# CNOT8, CCR4-NOT transcription complex subunit 8, Homo sapiens [Q9UFF9]

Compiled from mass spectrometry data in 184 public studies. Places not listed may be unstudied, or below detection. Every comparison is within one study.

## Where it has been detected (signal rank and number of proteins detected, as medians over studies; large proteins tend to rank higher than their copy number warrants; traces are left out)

  HMy2.C1R cells [no. 1100 of 7700 (1 study)]
  OCI-AML3 cells [no. 1200 of 4100 (1 study)]
  MUTZ-3 cells [no. 1500 of 4200 (1 study)]
  SK-BR-3 cells [no. 2000 of 5600 (1 study)]
  NALM-6 cells [no. 2700 of 8100 (1 study)]
  Flp-In 293 cells [no. 2700 of 7700 (1 study)]
  HEK293 Flp-In cells [no. 2800 of 8400 (1 study)]
  HEK293A cells [no. 2200 of 4400 (1 study)]
  KM12C cells [no. 2800 of 6800 (1 study)]
  KM12SM cells [no. 3100 of 6700 (1 study)]
  SUM159PT cells [no. 2900 of 5600 (1 study)]
  iPSC-derived microglia [no. 3100 of 6500 (1 study)]
  THP-1 cells [no. 3200 of 6300 (2 studies, 2000 to 4400)]
  MDA-MB-231-LM2 cells [no. 3000 of 5600 (1 study)]
  T47D cells [no. 3000 of 5600 (1 study)]
  KM12 cells [no. 3400 of 6700 (1 study)]
  T-REx-293 cells [no. 3900 of 8900 (1 study)]
  iPSC-derived dopaminergic neurons [no. 3800 of 8800 (1 study)]
  BT-20 cells [no. 2600 of 4000 (1 study)]
  SW620 cells [no. 3500 of 6800 (1 study)]
  embryonic stem cells [no. 4100 of 9000 (3 studies, 3700 to 4700)]
  A1847 cells [no. 2900 of 4400 (1 study)]
  SW1463 cells [no. 4100 of 8600 (1 study)]
  Ewing sarcoma cells [no. 3800 of 7300 (1 study)]
  PC-3 cells [no. 4100 of 8300 (2 studies, 2200 to 5900)]
  CD8+ CAR-T cells [no. 3600 of 6400 (1 study)]
  SaOS-2 cells [no. 3800 of 7000 (1 study)]
  NCI-H660 cells [no. 4500 of 9500 (1 study)]
  KCNR cells [no. 4300 of 8700 (1 study)]
  cervical squamous cell carcinoma cells [no. 3700 of 6300 (1 study)]
  HFFF-TERT fibroblasts (Homo sapiens with Human betaherpesvirus 5) [no. 4100 of 7800 (1 study)]
  HEK293T cells [no. 4000 of 7400 (15 studies, middle half 3700 to 4400)]
  lymphoma cell lines [no. 4500 of 9100 (1 study)]
  iPSC-derived macrophages [no. 4500 of 9100 (1 study)]
  A375 cells [no. 4300 of 8000 (4 studies, 3800 to 5300)]
  1321N1 cells [no. 5000 of 11000 (1 study)]
  PANC-1 cells [no. 4300 of 7800 (3 studies, 3800 to 5600)]
  induced pluripotent stem cells [no. 4400 of 7900 (6 studies, 3700 to 5400)]
  MDA-MB-231 cells [no. 4300 of 7400 (6 studies, 2300 to 6500)]
  Flp-In T-REx 293 cells [no. 4500 of 8300 (1 study)]
  HEK293 cells [no. 4300 of 7200 (22 studies, middle half 3500 to 4500)]
  Jurkat cells [no. 4400 of 7500 (3 studies, 2700 to 5100)]
  H441 cells [no. 4400 of 7700 (2 studies, 4000 to 4800)]
  GP2d cells [no. 4100 of 6700 (1 study)]
  BT-474 cells [no. 3900 of 6100 (3 studies, 2400 to 5400)]
  embryoid bodies [no. 4300 of 7200 (1 study)]
  induced neurons [no. 4500 of 7800 (2 studies, 3000 to 6000)]
  MAST109 cells [no. 4700 of 8700 (1 study)]
  medulloblastoma [no. 4600 of 8200 (1 study)]
  medulloblastoma tumor [no. 4700 of 8300 (1 study)]
  H460 cells [no. 4200 of 6500 (1 study)]
  SK-MEL-28 cells [no. 5400 of 11000 (1 study)]
  K029A cells [no. 4100 of 6300 (1 study)]
  TIG-3 cells [no. 4300 of 6700 (1 study)]
  A2780 cells [no. 4600 of 7600 (2 studies, 4100 to 5000)]
  Huh7 cells (Homo sapiens with MERS coronavirus) [no. 4400 of 6900 (1 study)]
  QBI-293 cells [no. 4400 of 7000 (1 study)]
  HPAC cells [no. 4200 of 6100 (1 study)]
  colorectal cancer organoids [no. 4200 of 6200 (1 study)]
  A431 cells [no. 4800 of 7900 (1 study)]
  RKO cells [no. 4500 of 7000 (1 study)]
  K562 cells [no. 4700 of 7600 (6 studies, 1700 to 4800)]
  LM2 cells [no. 4600 of 7400 (1 study)]
  foreskin fibroblasts [no. 4600 of 7200 (1 study)]
  Huh7 cells [no. 4900 of 8200 (5 studies, 4000 to 5200)]
  OCI-Ly1 cells [no. 4900 of 7900 (1 study)]
  MCF10A cells [no. 4600 of 7200 (3 studies, 2900 to 4700)]
  OVCAR-8 cells [no. 4500 of 6600 (1 study)]
  MDA-MB-468 cells [no. 5000 of 8200 (2 studies, 3300 to 6600)]
  HT-29 cells [no. 5000 of 8300 (4 studies, 4300 to 5400)]
  PSN1 cells [no. 5200 of 8900 (1 study)]
  cancer cell lines [no. 4800 of 7300 (1 study)]
  SH-SY5Y cells [no. 5400 of 9400 (3 studies, 5200 to 5900)]
  TEX cells [no. 4600 of 6800 (1 study)]
  MV4-11 cells [no. 4800 of 7400 (3 studies, 3800 to 5900)]
  fibroblasts (Homo sapiens with human cytomegalovirus) [no. 4600 of 6600 (1 study)]
  Mast97 cells [no. 5300 of 8700 (1 study)]
  U-87 MG cells [no. 5000 of 7900 (2 studies, 5000 to 5100)]
  patient-derived tumoroids [no. 4600 of 6600 (1 study)]
  HAP1 cells [no. 5100 of 8100 (2 studies, 5000 to 5200)]
  ARPE-19 cells [no. 5200 of 8300 (1 study)]
  HaCaT cells [no. 5400 of 9000 (2 studies, 5400 to 5500)]
  HCT116 cells [no. 5500 of 9000 (3 studies, 4900 to 5900)]
  Huh7 cells (Homo sapiens with Severe acute respiratory syndrome coronavirus 2) [no. 5000 of 7600 (1 study)]
  lentoid bodies [no. 5400 of 8700 (1 study)]
  MCF7 cells [no. 5200 of 7800 (8 studies, middle half 4500 to 5600)]
  Merkel cell carcinoma xenograft tumor (Homo sapiens with Mus musculus) [no. 6100 of 11000 (1 study)]
  A549 cells [no. 5400 of 8200 (5 studies, 4300 to 6500)]
  leukemic stem/progenitor cells [no. 5300 of 7800 (1 study)]
  HT-1080 cells [no. 5700 of 8900 (1 study)]
  head and neck squamous cell carcinoma tumor [no. 5800 of 9200 (1 study)]
  HepG2 cells [no. 5700 of 8700 (2 studies, 5400 to 6100)]
  TT cells [no. 5600 of 8100 (1 study)]
  NCI-H2030 cells [no. 5500 of 7900 (1 study)]
  prostate cancer cells [no. 6100 of 9600 (1 study)]
  SNU-C5 cells [no. 5600 of 8000 (1 study)]
  SNU-C5 cells (Homo sapiens with Escherichia coli) [no. 6000 of 9100 (1 study)]
  U2OS cells [no. 5900 of 8800 (2 studies, 5100 to 6700)]
  mobilized peripheral blood CD34+ cells [no. 5700 of 8300 (1 study)]
  colorectal tumor [no. 6300 of 10000 (1 study)]
  lung [no. 6000 of 8800 (1 study)]
  aortic endothelial cells [no. 6000 of 8600 (1 study)]
  DLD-1 cells [no. 6300 of 9300 (2 studies, 5900 to 6700)]
  LNCaP cells [no. 6100 of 8800 (1 study)]
  iPSC-derived cardiomyocytes [no. 7400 of 11000 (1 study)]
  LS180 cells [no. 7400 of 11000 (1 study)]

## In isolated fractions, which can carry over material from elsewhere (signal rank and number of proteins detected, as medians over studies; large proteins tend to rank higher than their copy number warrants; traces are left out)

  HEK293F cells, sucrose cushion pellet [no. 480 of 2000 (1 study)]

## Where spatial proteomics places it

  ribosome [Flp-In 293 cells]
  nucleosol [HCC827 cells]
  stress granule [HEK293 cells]

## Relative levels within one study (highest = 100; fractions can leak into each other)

  pleura cancer cell lines 100, soft tissue cancer cell lines 79, breast cancer cell lines 75, biliary tract cancer cell lines 75, down to thyroid cancer cells 39
  HCC70 cells 100, SK-BR-3 cells 88, HCC1954 cells 83, HCC1937 cells 79, down to BT-549 cells 42
  MDA-MB-453 cells 100, HCC1599 cells 51, SUM185PE cells 48, MDA-MB-231 cells 42, down to HCC2157 cells 24
  HEK293T cells 100, CAL-33 cells 73, Jurkat cells 58, SK-N-AS cells 28

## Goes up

  primary B cells isolated from human peripheral blood and cultured; EBV infection (2 days) vs uninfected: 1.7× (n=3)
  primary B cells isolated from human peripheral blood and cultured; EBV infection (4 days) vs uninfected: 1.9× (n=3)
  primary B cells isolated from human peripheral blood and cultured; EBV infection (7 days) vs uninfected: 1.5× (n=3)
  surgically resected breast tissue from patients with triple-negative breast cancer; triple-negative breast tumor vs matched adjacent non-tumor tissue: 2.4× (n=9)
  human HEK293T cells; MG132 vs DMSO in complete medium: 1.8× (n=4)
  human HFFF-TERT fibroblasts; MG132 (from 2 h after infection) vs no MG132, in vaccinia virus infection at 12 h: 1.4× (n=3)
  human K029A melanoma cells; chronic BRAF-inhibitor resistant vs parental, both DMSO-treated: 1.5× (n=3)

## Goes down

  human 22Rv1 prostate cancer cells vs human RWPE-1 benign prostate epithelial cells; 22Rv1 prostate cancer cells vs benign RWPE-1 cells, both in MEM: 1.7× (n=3)
  human A1847 ovarian cancer cells; dBET6-resistant vs parental: quantified only in parental (n=4)
  human A1847 ovarian cancer cells; thalidomide-degrader-resistant vs parental: quantified only in parental (n=4)
  human A549-ACE2 cells; SARS-CoV-2 infection (24 h) vs mock: 2.3× (n=4)
  human clear cell renal cell carcinoma (ccRCC) cell line cells; STBD1 siRNA knockdown vs control siRNA: 2× (n=3)
  10-week cortical organoids differentiated from human induced pluripotent stem cells vs human induced pluripotent stem cells (UCLiOO017-A-1 line); cortical organoids (IDMA medium) vs undifferentiated iPSCs: 1.8× (n=3)
  human Daoy medulloblastoma cells; LIN28B siRNA vs non-targeting control siRNA: 1.6× (n=3)
  embryoid bodies differentiated from human HS980 embryonic stem cells vs human HS980 embryonic stem cells; embryoid body differentiation vs undifferentiated stem cells: 1.4× (n=3)
  human Hap1 cells; chloroquine vs untreated, both DDI2 knockout: 1.6× (n=2)
  human HCT116 colorectal cancer cells; BRG1 knockout after 8 months vs early time point: 1.4× (n=2)
  human HEK293 cells; BI03058451 (1 µM, 24 h) vs DMSO: 1.5× (n=3)
  human HEK293 cells; cycloheximide (100 µg/ml, 24 h) vs DMSO: 1.6× (n=3)
  human HEK293 cells; CC-885 (1 µM, 24 h) vs DMSO: 1.5× (n=3)
  human HEK293 wild-type cells; hypoxia (1% O2, 1 week) vs normoxia (21% O2): 2.9× (n=3)
  human HepG2 hepatoma cells; diclofenac vs DMSO vehicle: 2.1× (n=3)
  human Huh7 hepatoma cells; 10 mM FAC vs untreated: 1.6× (n=4)
  human Huh7 hepatoma cells; 10 mM FAC with copper vs untreated: 2× (n=4)
  induced hepatocytes differentiated from human iPSCs in culture vs human induced pluripotent stem cells; induced hepatocytes vs iPSCs, both control: quantified only in iPSC control (n=5)
  human hiPSC-derived Ngn2-induced neurons vs human hiPSCs; Ngn2-induced neurons (18 days) vs hiPSCs: 2.3× (n=2)
  H9 human embryonic stem cells differentiating into induced neurons by NGN2 induction; day 2 vs day 0 of neuronal differentiation: 1.5× (n=2)
  H9 human embryonic stem cells differentiating into induced neurons by NGN2 induction; day 4 vs day 0 of neuronal differentiation: 2.1× (n=2)
  H9 human embryonic stem cells differentiating into induced neurons by NGN2 induction; day 8 vs day 0 of neuronal differentiation: 1.3× (n=2)
  human Ff-I01 iPSCs differentiated into hepatocyte-like cells in 2D culture; day 4 of differentiation vs day 0 iPSCs: 1.6× (n=2)
  human Ff-I01 iPSCs differentiated into hepatocyte-like cells in 2D culture; day 7 of differentiation vs day 0 iPSCs: 3.9× (n=3)
  human Ff-I01 iPSCs differentiated into hepatocyte-like cells in 2D culture; day 9 of differentiation vs day 0 iPSCs: 2.8× (n=3)
  human Ff-I01 iPSCs differentiated into hepatocyte-like cells in 2D culture; day 11 of differentiation vs day 0 iPSCs: 1.5× (n=3); this study has 3 more such comparisons
  human LNCaP prostate cancer cells vs human RWPE-1 benign prostate epithelial cells; LNCaP prostate cancer cells vs benign RWPE-1 cells, both in MEM: 1.6× (n=3)
  human LNCaP cells; compound T (48 h) vs DMSO: quantified only in LNCaP DMSO (n=3)
  human MDA-MB-231 triple-negative breast cancer cells; cisplatin-resistant vs cisplatin-sensitive: 1.6× (n=3)
  human MDA-MB-231 breast cancer cells; palbociclib (7 days) vs DMSO, in serum-containing medium: 1.3× (n=2)
  human MDA-MB-468 breast cancer cells; CD44 siRNA knockdown vs control: 1.3× (n=3)
  human pancreatic ductal adenocarcinoma cells; JWJ-01-306 (5 days) vs DMSO: 1.5× (n=3)
  human PaTu-8902 pancreatic cancer cells; 500 nM brequinar (7 days) vs DMSO: 1.3× (n=3)
  human PaTu-8902 pancreatic cancer cells; 5 uM brequinar (7 days) vs DMSO: 1.5× (n=3)
  human PaTu-8988T pancreatic cancer cells; 5 uM brequinar (24 h) vs DMSO: 1.7× (n=3)
  human RPE1 cells arrested in G1 with palbociclib; palbociclib 6 days vs 2 days: 1.6× (n=3)
  PMA-differentiated human THP-1 macrophages vs human THP-1 cells; PMA-differentiated M0 macrophages vs undifferentiated THP-1 monocytes: 2.1× (n=3)

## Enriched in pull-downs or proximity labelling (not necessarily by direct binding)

  RHBDL4 substrate-trap pull-downs from human cells; RHBDL4 Dap trap vs catalytically dead Ala RHBDL4: quantified only in Dap trap (n=3)
  miniTURBO proximity-labeling pull-downs from human cells stably expressing HA-miniTURBO constructs; N-terminally tagged ATG13 proximity labeling vs HA-miniTURBO-GFP: 3.5× (n=3)
  streptavidin pull-downs of biotinylated proteins from human cells with doxycycline-inducible TurboID fusions; RAF1 catalytic domain-TurboID vs GFP-TurboID, both in full medium: 2.8× (n=3)
  anti-FLAG pull-downs from human HaCaT keratinocytes expressing FLAG-tagged dengue virus envelope protein; E273T envelope pull-down vs control pull-down: quantified only in HaCaT E273T (n=3)
  anti-Strep pull-downs from human HEK293 Flp-In T-REx cells inducibly expressing SH-tagged bait; SH-SZT2 pull-down (starved) vs SH-GFP pull-down: quantified only in SZT2 starved (n=6)
  streptavidin pull-downs of biotinylated proteins from human Flp-In T-REx HEK293 cells; TurboID-SCAPER pull-down vs untagged cells, both with combretastatin A4: 9.1× (n=2)
  streptavidin pull-downs of APEX2-labelled proteins from human HEK293 cells expressing APEX2-fused constructs; wild-type TTP-APEX2 pull-down vs GFP-APEX2 pull-down: 2.9× (n=3)
  streptavidin pull-downs of biotinylated proteins from lentivirally transduced human HEK293 cells; cytosolic IDE-TurboID vs MTS-Ova TurboID control, both with biotin: 44× (n=4)
  streptavidin pull-downs of biotinylated proteins from human HEK293 DPP9 knockout Flp-In T-REx cells; HA-miniTurboID-DPP9 S730A pull-down vs cells without bait, both with thapsigargin: quantified only in mTB-DPP9 S730A bait (n=2)
  streptavidin pull-downs of APEX2-labelled proteins from doxycycline-induced human HEK293T cells expressing APEX2 fusion constructs; wild-type TTP-APEX2 pull-down vs GFP-APEX2 control: 2.8× (n=3)
  streptavidin pull-downs of APEX2-labelled proteins from human HEK293T cells expressing APEX2 fusion constructs; wild-type ZFP36L1-APEX2 pull-down vs GFP-APEX2 control: 2.1× (n=3)
  streptavidin pull-downs of biotinylated proteins from human HEK293T cells; split TurboID tau repeat domain proximity labeling vs mock transfection: quantified only in split TurboID TauRD (n=6)
  anti-FLAG/STREP affinity purifications from human HEK293T cells; FLAG-STREP-Elongin-C/MYC-Elongin-B pull-down vs FLAG-STREP empty vector pull-down: quantified only in Elongin-C bait (n=3)
  streptavidin pull-downs of biotinylated proteins from human U87-MG cells expressing doxycycline-induced MX2 constructs with TurboID; MX2-TurboID fusion vs TurboID released from MX2 (T2A control), no interferon: 2.5× (n=4)

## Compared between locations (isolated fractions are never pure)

  Homo sapiens; foreskin fibroblasts vs H9 embryonic stem cells: 1.5× lower (n=3)
  Homo sapiens; foreskin fibroblasts vs HS980 embryonic stem cells: 1.5× lower (n=3)
  human neural stem cells; nucleus vs whole cell input: 1.6× lower (n=4)
  human neural stem cells; nucleus vs cytosol: 2× lower (n=4)